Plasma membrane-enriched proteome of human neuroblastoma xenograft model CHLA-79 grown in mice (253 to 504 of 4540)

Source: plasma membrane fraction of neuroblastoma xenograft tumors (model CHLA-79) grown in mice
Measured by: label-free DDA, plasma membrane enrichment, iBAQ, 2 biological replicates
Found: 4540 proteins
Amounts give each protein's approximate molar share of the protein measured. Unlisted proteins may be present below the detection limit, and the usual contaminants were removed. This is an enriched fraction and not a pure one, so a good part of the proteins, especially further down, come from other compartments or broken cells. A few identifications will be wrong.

253. CHP1 Calcineurin B homologous protein 1 [830 ppm, known location: nucleus and cytoplasm]
254. FAF2 FAS-associated factor 2 [830 ppm, known location: cytoplasm and lipid droplet]
255. COX6B1 Cytochrome c oxidase subunit 6B1 [830 ppm, known location: mitochondrion]
256. CTNND1 Catenin delta-1 [820 ppm, known location: cell junction and adherens junction]
257. RPL13 Large ribosomal subunit protein eL13 [820 ppm, known location: cytoplasm]
258. ERP29 Endoplasmic reticulum resident protein 29 [820 ppm, known location: endoplasmic reticulum and melanosome]
259. MARCKS Myristoylated alanine-rich C-kinase substrate [810 ppm, known location: cell membrane and cytoplasm]
260. RPL36 Large ribosomal subunit protein eL36 [810 ppm, known location: cytoplasm and cytosol]
261. XRCC6 X-ray repair cross-complementing protein 6 [810 ppm, known location: nucleus and chromosome]
262. GDI2 Rab GDP dissociation inhibitor beta [810 ppm, known location: cytoplasm and membrane]
263. RPS13 Small ribosomal subunit protein uS15 [810 ppm, known location: cytoplasm and nucleus]
264. RTN4 Reticulon-4 [800 ppm, known location: endoplasmic reticulum and cell membrane]
265. HSD17B11 Estradiol 17-beta-dehydrogenase 11 [800 ppm, known location: endoplasmic reticulum and lipid droplet]
266. SELENOF Selenoprotein F [800 ppm, known location: endoplasmic reticulum]
267. COX5A Cytochrome c oxidase subunit 5A, mitochondrial [800 ppm, known location: mitochondrion]
268. CCT6A T-complex protein 1 subunit zeta [800 ppm, known location: cytoplasm]
269. GAP43 Neuromodulin [790 ppm, known location: cell membrane and cell projection]
270. GNG12 Guanine nucleotide-binding protein G(I)/G(S)/G(O) subunit gamma-12 [790 ppm, known location: cell membrane]
271. ATP5PD ATP synthase peripheral stalk subunit d, mitochondrial [790 ppm, known location: mitochondrion]
272. H2AZ2/H2AZ1 Histone H2A.V [780 ppm, known location: nucleus and chromosome]
273. ARF1 ADP-ribosylation factor 1 [780 ppm, known location: Golgi and synapse]
274. ATP6V1H V-type proton ATPase subunit H [780 ppm, known location: cytoplasmic vesicle and clathrin-coated vesicle membrane]
275. CDH2 Cadherin-2 [770 ppm, known location: cell membrane and sarcolemma]
276. RPSA Small ribosomal subunit protein uS2 [770 ppm, known location: cell membrane and cytoplasm]
277. PAFAH1B2 Platelet-activating factor acetylhydrolase IB subunit alpha2 [760 ppm, known location: cytoplasm]
278. PCBP1 Poly(rC)-binding protein 1 [760 ppm, known location: nucleus and cytoplasm]
279. NDUFS3 NADH dehydrogenase [ubiquinone] iron-sulfur protein 3, mitochondrial [750 ppm, known location: mitochondrion]
280. VAMP2 Vesicle-associated membrane protein 2 [750 ppm, known location: cytoplasmic vesicle and secretory vesicle]
281. RPL19 Large ribosomal subunit protein eL19 [750 ppm, known location: cytoplasm]
282. DPM3 Dolichol-phosphate mannosyltransferase subunit 3 [750 ppm, known location: endoplasmic reticulum]
283. PTMA Prothymosin alpha [740 ppm, known location: nucleus]
284. PTGES3 Prostaglandin E synthase 3 [740 ppm, known location: cytoplasm]
285. SRP9 Signal recognition particle 9 kDa protein [740 ppm, known location: cytoplasm]
286. ICAM2 Intercellular adhesion molecule 2 [740 ppm, known location: membrane and cell projection]
287. HINT1 Adenosine 5'-monophosphoramidase HINT1 [730 ppm, known location: cytoplasm and nucleus]
288. MXRA7 Matrix-remodeling-associated protein 7 [730 ppm, known location: membrane]
289. CD59 CD59 glycoprotein [730 ppm, known location: cell membrane and secreted]
290. ERP44 Endoplasmic reticulum resident protein 44 [730 ppm, known location: endoplasmic reticulum]
291. CCT3 T-complex protein 1 subunit gamma [720 ppm, known location: cytoplasm]
292. RPL21 Large ribosomal subunit protein eL21 [720 ppm, known location: cytoplasm and cytosol]
293. RPL11 Large ribosomal subunit protein uL5 [720 ppm, known location: nucleus and nucleolus]
294. MTPN Myotrophin [720 ppm, known location: cytoplasm and nucleus]
295. UBE2L3/UBE2L5 Ubiquitin-conjugating enzyme E2 L3 [720 ppm, known location: nucleus and cytoplasm]
296. CHMP4B Charged multivesicular body protein 4b [710 ppm, known location: cytoplasm and cytosol]
297. COX4I1 Cytochrome c oxidase subunit 4 isoform 1, mitochondrial [710 ppm, known location: mitochondrion]
298. PSMA5 Proteasome subunit alpha type-5 [710 ppm, known location: cytoplasm and nucleus]
299. MTCH2 Mitochondrial carrier homolog 2 [710 ppm, known location: mitochondrion]
300. ZMPSTE24 CAAX prenyl protease 1 homolog [710 ppm, known location: endoplasmic reticulum and nucleus]
301. UQCRC1 Cytochrome b-c1 complex subunit 1, mitochondrial [710 ppm, known location: mitochondrion]
302. GDI1 Rab GDP dissociation inhibitor alpha [700 ppm, known location: cytoplasm and Golgi]
303. MARCKSL1 MARCKS-related protein [690 ppm, known location: cytoplasm and cytoskeleton]
304. ATP13A1 Endoplasmic reticulum transmembrane helix translocase [690 ppm, known location: endoplasmic reticulum]
305. LYPLA2 Acyl-protein thioesterase 2 [690 ppm, known location: cytoplasm]
306. CCT5 T-complex protein 1 subunit epsilon [690 ppm, known location: cytoplasm and cytoskeleton]
307. SCAMP2 Secretory carrier-associated membrane protein 2 [680 ppm, known location: Golgi and recycling endosome membrane]
308. IPO5 Importin-5 [680 ppm, known location: cytoplasm and nucleus]
309. SLC16A1 Monocarboxylate transporter 1 [680 ppm, known location: cell membrane and basolateral cell membrane]
310. GPC2 Glypican-2 [670 ppm, known location: cell membrane and secreted]
311. UBE2D3 Ubiquitin-conjugating enzyme E2 D3 [670 ppm, known location: cell membrane and endosome membrane]
312. NAPA Alpha-soluble NSF attachment protein [670 ppm, known location: cell membrane]
313. RPS8 Small ribosomal subunit protein eS8 [670 ppm, known location: cytoplasm and membrane]
314. RPL27A Large ribosomal subunit protein uL15 [660 ppm, known location: cytoplasm]
315. SUMO2/SUMO4 Small ubiquitin-related modifier 2 [660 ppm, known location: nucleus and pml body]
316. FASN Fatty acid synthase [660 ppm, known location: cytoplasm and melanosome]
317. MT-ATP6 ATP synthase F(0) complex subunit a [660 ppm, known location: mitochondrion]
318. MAGEA4 Melanoma-associated antigen 4 [660 ppm]
319. PPP2R1A Serine/threonine-protein phosphatase 2A 65 kDa regulatory subunit A alpha isoform [660 ppm, known location: cytoplasm and nucleus]
320. S100A10 Protein S100-A10 [660 ppm]
321. RPL15 Large ribosomal subunit protein eL15 [650 ppm, known location: cytoplasm]
322. SEPTIN2 Septin-2 [650 ppm, known location: cytoplasm and cytoskeleton]
323. SLC2A1 Solute carrier family 2, facilitated glucose transporter member 1 [650 ppm, known location: cell membrane and melanosome]
324. TSN Translin [640 ppm, known location: cytoplasm and nucleus]
325. SPCS3 Signal peptidase complex subunit 3 [640 ppm, known location: endoplasmic reticulum]
326. SERPINH1 Serpin H1 [640 ppm, known location: endoplasmic reticulum]
327. IGF2 Insulin-like growth factor 2 [640 ppm, known location: secreted]
328. MTX2 Metaxin-2 [640 ppm, known location: mitochondrion]
329. AP2B1 AP-2 complex subunit beta [630 ppm, known location: cell membrane and membrane]
330. MYADM Myeloid-associated differentiation marker [630 ppm, known location: membrane]
331. TMSB4X Thymosin beta-4 [630 ppm, known location: cytoplasm and cytoskeleton]
332. XRCC5 X-ray repair cross-complementing protein 5 [630 ppm, known location: nucleus and nucleolus]
333. SCG2 Secretogranin-2 [620 ppm, known location: secreted]
334. PGRMC1 Membrane-associated progesterone receptor component 1 [620 ppm, known location: microsome membrane and smooth endoplasmic reticulum membrane]
335. HMGB1/HMGB1P1 High mobility group protein B1 [620 ppm, known location: nucleus and chromosome]
336. H1-5 Histone H1.5 [620 ppm, known location: nucleus and chromosome]
337. DCTN2 Dynactin subunit 2 [620 ppm, known location: cytoplasm and cytoskeleton]
338. NDUFS1 NADH-ubiquinone oxidoreductase 75 kDa subunit, mitochondrial [610 ppm, known location: mitochondrion]
339. TMED7 Transmembrane emp24 domain-containing protein 7 [610 ppm, known location: endoplasmic reticulum and Golgi]
340. ARVCF Splicing regulator ARVCF [610 ppm, known location: cell junction and adherens junction]
341. IGFBPL1 Insulin-like growth factor-binding protein-like 1 [610 ppm, known location: secreted]
342. CDC42 Cell division control protein 42 homolog [610 ppm, known location: cell membrane and cytoplasm]
343. TMEM43 Transmembrane protein 43 [600 ppm, known location: endoplasmic reticulum and nucleus]
344. TXNDC12 Thioredoxin domain-containing protein 12 [600 ppm, known location: endoplasmic reticulum]
345. SEC61B Protein transport protein Sec61 subunit beta [600 ppm, known location: endoplasmic reticulum]
346. IMMT MICOS complex subunit MIC60 [600 ppm, known location: mitochondrion]
347. RPL5 Large ribosomal subunit protein uL18 [600 ppm, known location: cytoplasm and nucleus]
348. TPM4 Tropomyosin alpha-4 chain [600 ppm, known location: cytoplasm and cytoskeleton]
349. RPL23A Large ribosomal subunit protein uL23 [600 ppm, known location: cytoplasm and nucleus]
350. RAP1B/RAP1BL Ras-related protein Rap-1b [600 ppm, known location: cell membrane and cytoplasm]
351. LMAN2 Vesicular integral-membrane protein VIP36 [600 ppm, known location: endoplasmic reticulum and Golgi]
352. SLC25A3 Solute carrier family 25 member 3 [600 ppm, known location: mitochondrion]
353. YWHAH 14-3-3 protein eta [600 ppm]
354. TAGLN2 Transgelin-2 [600 ppm]
355. NUCB2 Nucleobindin-2 [600 ppm, known location: Golgi and membrane]
356. NUCB1 Nucleobindin-1 [600 ppm, known location: Golgi and cytoplasm]
357. OSTC Oligosaccharyltransferase complex subunit OSTC [590 ppm, known location: endoplasmic reticulum and membrane]
358. MAOA Amine oxidase [flavin-containing] A [590 ppm, known location: mitochondrion]
359. MGST2 Microsomal glutathione S-transferase 2 [590 ppm, known location: endoplasmic reticulum and microsome membrane]
360. COX5B Cytochrome c oxidase subunit 5B, mitochondrial [590 ppm, known location: mitochondrion]
361. RPS20 Small ribosomal subunit protein uS10 [590 ppm, known location: cytoplasm]
362. DHRS7 Dehydrogenase/reductase SDR family member 7 [590 ppm, known location: endoplasmic reticulum]
363. ATIC Bifunctional purine biosynthesis protein ATIC [590 ppm, known location: cytoplasm and cytosol]
364. EIF4A1 Eukaryotic initiation factor 4A-I [590 ppm, known location: cytoplasm and perinuclear region]
365. VDAC3 Non-selective voltage-gated ion channel VDAC3 [580 ppm, known location: mitochondrion and membrane]
366. RPL38 Large ribosomal subunit protein eL38 [580 ppm, known location: cytoplasm]
367. RAB18 Ras-related protein Rab-18 [580 ppm, known location: endoplasmic reticulum and Golgi]
368. NSF Vesicle-fusing ATPase [580 ppm, known location: cytoplasm]
369. ISLR Immunoglobulin superfamily containing leucine-rich repeat protein [580 ppm, known location: secreted]
370. ALYREF THO complex subunit 4 [580 ppm, known location: nucleus and cytoplasm]
371. MYH10 Myosin-10 [580 ppm, known location: cell projection and lamellipodium]
372. TKT Transketolase [570 ppm]
373. TCP1 T-complex protein 1 subunit alpha [570 ppm, known location: cytoplasm and cytosol]
374. DNAJB11 DnaJ homolog subfamily B member 11 [570 ppm, known location: endoplasmic reticulum]
375. MGST3 Glutathione S-transferase 3, mitochondrial [570 ppm, known location: mitochondrion]
376. PSME1 Proteasome activator complex subunit 1 [570 ppm]
377. PRDX1 Peroxiredoxin-1 [570 ppm, known location: cytoplasm and melanosome]
378. RAB10 Ras-related protein Rab-10 [570 ppm, known location: cytoplasmic vesicle membrane and Golgi]
379. RACK1 Small ribosomal subunit protein RACK1 [570 ppm, known location: cell membrane and cytoplasm]
380. KPNB1 Importin subunit beta-1 [570 ppm, known location: cytoplasm and nucleus]
381. RAB35 Ras-related protein Rab-35 [570 ppm, known location: cell membrane and membrane]
382. SPTAN1 Spectrin alpha chain, non-erythrocytic 1 [560 ppm, known location: cytoplasm and cytoskeleton]
383. SLC25A6 ADP/ATP translocase 3 [560 ppm, known location: mitochondrion and membrane]
384. CCT7 T-complex protein 1 subunit eta [560 ppm, known location: cytoplasm]
385. HNRNPD Heterogeneous nuclear ribonucleoprotein D0 [560 ppm, known location: nucleus and cytoplasm]
386. KDELR1 ER lumen protein-retaining receptor 1 [560 ppm, known location: Golgi and cytoplasmic vesicle]
387. NENF Neudesin [560 ppm, known location: secreted and extracellular space]
388. GNAZ Guanine nucleotide-binding protein G(z) subunit alpha [560 ppm, known location: membrane]
389. SLC5A6 Sodium-dependent multivitamin transporter [550 ppm, known location: cell membrane and apical cell membrane]
390. AHCY Adenosylhomocysteinase [550 ppm, known location: cytoplasm and melanosome]
391. GALNT2 Polypeptide N-acetylgalactosaminyltransferase 2 [550 ppm, known location: Golgi and secreted]
392. ATP5MF ATP synthase F(0) complex subunit f, mitochondrial [550 ppm, known location: mitochondrion]
393. CERS2 Ceramide synthase 2 [550 ppm, known location: endoplasmic reticulum]
394. IGFBP2 Insulin-like growth factor-binding protein 2 [550 ppm, known location: secreted]
395. TXNDC5 Thioredoxin domain-containing protein 5 [540 ppm, known location: endoplasmic reticulum]
396. CRABP1 Cellular retinoic acid-binding protein 1 [540 ppm, known location: cytoplasm]
397. RAP1A Ras-related protein Rap-1A [540 ppm, known location: cell membrane and cytoplasm]
398. PSMA7 Proteasome subunit alpha type-7 [540 ppm, known location: cytoplasm and nucleus]
399. RPL31 Large ribosomal subunit protein eL31 [540 ppm, known location: cytoplasm]
400. RPL3 Large ribosomal subunit protein uL3 [540 ppm, known location: nucleus and nucleolus]
401. FKBP10 Peptidyl-prolyl cis-trans isomerase FKBP10 [540 ppm, known location: endoplasmic reticulum]
402. RCN1 Reticulocalbin-1 [540 ppm, known location: endoplasmic reticulum]
403. ANP32E Acidic leucine-rich nuclear phosphoprotein 32 family member E [540 ppm, known location: cytoplasm and nucleus]
404. CTNNA2 Catenin alpha-2 [540 ppm, known location: cell membrane and cytoplasm]
405. MYH9 Myosin-9 [530 ppm, known location: cytoplasm and cytoskeleton]
406. NARS1 Asparagine--tRNA ligase, cytoplasmic [530 ppm, known location: cytoplasm]
407. UQCR10 Cytochrome b-c1 complex subunit 9 [530 ppm, known location: mitochondrion]
408. ATP6V1C1 V-type proton ATPase subunit C 1 [530 ppm, known location: cytoplasmic vesicle and secretory vesicle]
409. ERLIN2 Erlin-2 [530 ppm, known location: endoplasmic reticulum]
410. PPA1 Inorganic pyrophosphatase [520 ppm, known location: cytoplasm]
411. LYN Tyrosine-protein kinase Lyn [520 ppm, known location: cell membrane and nucleus]
412. ATP5MG ATP synthase F(0) complex subunit g, mitochondrial [520 ppm, known location: mitochondrion]
413. CCT8 T-complex protein 1 subunit theta [520 ppm, known location: cytoplasm and cytoskeleton]
414. TPI1 Triosephosphate isomerase [520 ppm, known location: cytoplasm]
415. ATP5F1C ATP synthase F(1) complex subunit gamma, mitochondrial [520 ppm, known location: mitochondrion]
416. DPM1 Dolichol-phosphate mannosyltransferase subunit 1 [520 ppm, known location: endoplasmic reticulum]
417. RPL29 Large ribosomal subunit protein eL29 [520 ppm, known location: cytoplasm]
418. ERGIC1 Endoplasmic reticulum-Golgi intermediate compartment protein 1 [510 ppm, known location: endoplasmic reticulum and Golgi]
419. RPL13A Large ribosomal subunit protein uL13 [510 ppm, known location: cytoplasm]
420. ABCB6 ATP-binding cassette sub-family B member 6 [510 ppm, known location: cell membrane and mitochondrion]
421. TMEM63B Mechanosensitive cation channel TMEM63B [510 ppm, known location: cell membrane and endoplasmic reticulum]
422. PTBP1 Polypyrimidine tract-binding protein 1 [510 ppm, known location: nucleus]
423. CCT4 T-complex protein 1 subunit delta [510 ppm, known location: cytoplasm and melanosome]
424. RTN1 Reticulon-1 [500 ppm, known location: endoplasmic reticulum and Golgi]
425. FEN1 Flap endonuclease 1 [500 ppm, known location: nucleus and nucleolus]
426. SFXN1 Sideroflexin-1 [500 ppm, known location: mitochondrion]
427. ATP5F1D ATP synthase F(1) complex subunit delta, mitochondrial [500 ppm, known location: mitochondrion]
428. CAPZA2 F-actin-capping protein subunit alpha-2 [500 ppm]
429. MAP1LC3B/MAP1LC3B2 Microtubule-associated protein 1 light chain 3 beta [500 ppm, known location: cytoplasmic vesicle and autophagosome membrane]
430. GSTP1 Glutathione S-transferase P [490 ppm, known location: cytoplasm and mitochondrion]
431. RPS6 Small ribosomal subunit protein eS6 [490 ppm, known location: cytoplasm and nucleus]
432. STX12 Syntaxin-12 [480 ppm, known location: endosome membrane and Golgi]
433. CKMT1A Creatine kinase U-type, mitochondrial [480 ppm, known location: mitochondrion]
434. ILVBL 2-hydroxyacyl-CoA lyase 2 [480 ppm, known location: endoplasmic reticulum]
435. FKBP8 Peptidyl-prolyl cis-trans isomerase FKBP8 [480 ppm, known location: mitochondrion]
436. LDAH Lipid droplet-associated hydrolase [480 ppm, known location: lipid droplet and endoplasmic reticulum]
437. CDC37 Hsp90 co-chaperone Cdc37 [480 ppm, known location: cytoplasm]
438. MDH1 Malate dehydrogenase, cytoplasmic [480 ppm, known location: cytoplasm and cytosol]
439. SLC39A14 Metal cation symporter ZIP14 [480 ppm, known location: cell membrane and apical cell membrane]
440. RPL24 Large ribosomal subunit protein eL24 [470 ppm, known location: cytoplasm]
441. RAB3A Ras-related protein Rab-3A [470 ppm, known location: cytoplasm and cytosol]
442. TXN Thioredoxin [460 ppm, known location: nucleus and cytoplasm]
443. TUFM Elongation factor Tu, mitochondrial [460 ppm, known location: mitochondrion]
444. PSMB3 Proteasome subunit beta type-3 [460 ppm, known location: cytoplasm and nucleus]
445. RFTN1 Raftlin [460 ppm, known location: cell membrane and cytoplasm]
446. RPL35 Large ribosomal subunit protein uL29 [460 ppm, known location: cytoplasm]
447. CD200 OX-2 membrane glycoprotein [460 ppm, known location: cell membrane]
448. MYL6 Myosin light polypeptide 6 [460 ppm]
449. BPNT2 Golgi-resident adenosine 3',5'-bisphosphate 3'-phosphatase [450 ppm, known location: Golgi]
450. PRXL2A Peroxiredoxin-like 2A [450 ppm, known location: cytoplasm and secreted]
451. DNAJA1 DnaJ homolog subfamily A member 1 [450 ppm, known location: membrane and cytoplasm]
452. TMEM33 Transmembrane protein 33 [450 ppm, known location: endoplasmic reticulum and melanosome]
453. NDUFA8 NADH dehydrogenase [ubiquinone] 1 alpha subcomplex subunit 8 [450 ppm, known location: mitochondrion]
454. VTA1 Vacuolar protein sorting-associated protein VTA1 homolog [440 ppm, known location: cytoplasm and endosome membrane]
455. BCAP31 B-cell receptor-associated protein 31 [440 ppm, known location: endoplasmic reticulum]
456. FKBP2 Peptidyl-prolyl cis-trans isomerase FKBP2 [440 ppm, known location: endoplasmic reticulum]
457. EIF6 Eukaryotic translation initiation factor 6 [440 ppm, known location: cytoplasm and nucleus]
458. GDPD1 Lysophospholipase D GDPD1 [440 ppm, known location: cytoplasm and membrane]
459. LAMTOR4 Ragulator complex protein LAMTOR4 [440 ppm, known location: lysosome]
460. RAB2B Ras-related protein Rab-2B [440 ppm, known location: cell membrane and endoplasmic reticulum]
461. ACE Angiotensin-converting enzyme [440 ppm, known location: cell membrane and cytoplasm]
462. MPDU1 Mannose-P-dolichol utilization defect 1 protein [440 ppm, known location: membrane]
463. CPE Carboxypeptidase E [440 ppm, known location: cytoplasmic vesicle and secretory vesicle]
464. ANXA6 Annexin A6 [440 ppm, known location: cytoplasm and melanosome]
465. MDK Midkine [440 ppm, known location: secreted]
466. SEC13 Protein SEC13 homolog [430 ppm, known location: cytoplasmic vesicle and copii-coated vesicle membrane]
467. CNTFR Ciliary neurotrophic factor receptor subunit alpha [430 ppm, known location: cell membrane]
468. YKT6 Synaptobrevin homolog YKT6 [430 ppm, known location: cytoplasm and cytosol]
469. ACTR3 Actin-related protein 3 [430 ppm, known location: cytoplasm and cytoskeleton]
470. TMEM115 Transmembrane protein 115 [430 ppm, known location: Golgi]
471. HNRNPA2B1 Heterogeneous nuclear ribonucleoproteins A2/B1 [420 ppm, known location: nucleus and nucleoplasm]
472. EMC8 ER membrane protein complex subunit 8 [420 ppm, known location: endoplasmic reticulum]
473. SCG3 Secretogranin-3 [420 ppm, known location: cytoplasmic vesicle and secretory vesicle]
474. SPTBN1 Spectrin beta chain, non-erythrocytic 1 [420 ppm, known location: cytoplasm and cytoskeleton]
475. DNM1L Dynamin-1-like protein [420 ppm, known location: cytoplasm and cytosol]
476. ABCB1 ATP-dependent translocase ABCB1 [420 ppm, known location: cell membrane and apical cell membrane]
477. VMP1 Vacuole membrane protein 1 [420 ppm, known location: endoplasmic reticulum and cell membrane]
478. ITGB1 Integrin beta-1 [420 ppm, known location: cell membrane and cell projection]
479. HPRT1 Hypoxanthine-guanine phosphoribosyltransferase [420 ppm, known location: cytoplasm]
480. TP53I11 Tumor protein p53-inducible protein 11 [410 ppm, known location: membrane]
481. LSM2 U6 snRNA-associated Sm-like protein LSm2 [410 ppm, known location: nucleus]
482. BOLA2 BolA-like protein 2 [410 ppm, known location: cytoplasm and nucleus]
483. HSD17B10 3-hydroxyacyl-CoA dehydrogenase type-2 [410 ppm, known location: mitochondrion]
484. HM13 Signal peptide peptidase [410 ppm, known location: endoplasmic reticulum and membrane]
485. UBA1 Ubiquitin-like modifier-activating enzyme 1 [410 ppm, known location: cytoplasm and mitochondrion]
486. EBP 3-beta-hydroxysteroid-Delta(8),Delta(7)-isomerase [410 ppm, known location: endoplasmic reticulum and nucleus]
487. AK1 Adenylate kinase isoenzyme 1 [410 ppm, known location: cytoplasm]
488. CAND1 Cullin-associated NEDD8-dissociated protein 1 [410 ppm, known location: cytoplasm and nucleus]
489. VPS45 Vacuolar protein sorting-associated protein 45 [410 ppm, known location: Golgi and endosome membrane]
490. PPP1CB Serine/threonine-protein phosphatase PP1-beta catalytic subunit [410 ppm, known location: cytoplasm and nucleus]
491. STX16 Syntaxin-16 [400 ppm, known location: Golgi and cytoplasm]
492. TOMM40 Mitochondrial import receptor subunit TOM40 homolog [400 ppm, known location: mitochondrion]
493. CHCHD2/CHCHD2P9 Coiled-coil-helix-coiled-coil-helix domain-containing protein 2 [400 ppm, known location: nucleus and mitochondrion]
494. APEX1 DNA repair nuclease/redox regulator APEX1 [400 ppm, known location: nucleus and nucleolus]
495. SACM1L Phosphatidylinositol-3-phosphatase SAC1 [400 ppm, known location: endoplasmic reticulum and Golgi]
496. DPYSL5 Dihydropyrimidinase-related protein 5 [400 ppm, known location: cytoplasm]
497. UFM1 Ubiquitin-fold modifier 1 [400 ppm, known location: nucleus and cytoplasm]
498. DDX39B Spliceosome RNA helicase DDX39B [400 ppm, known location: nucleus and cytoplasm]
499. OCC1 Overexpressed in colon carcinoma 1 protein [390 ppm]
500. CDK6 Cyclin-dependent kinase 6 [390 ppm, known location: cytoplasm and nucleus]
501. C1QBP Complement component 1 Q subcomponent-binding protein, mitochondrial [390 ppm, known location: mitochondrion and nucleus]
502. HSPA1B/HSPA1A Heat shock 70 kDa protein 1B [390 ppm, known location: cytoplasm and cytoskeleton]
503. S100A11 Protein S100-A11 [390 ppm, known location: cytoplasm and nucleus]
504. NCL Nucleolin [390 ppm, known location: nucleus and nucleolus]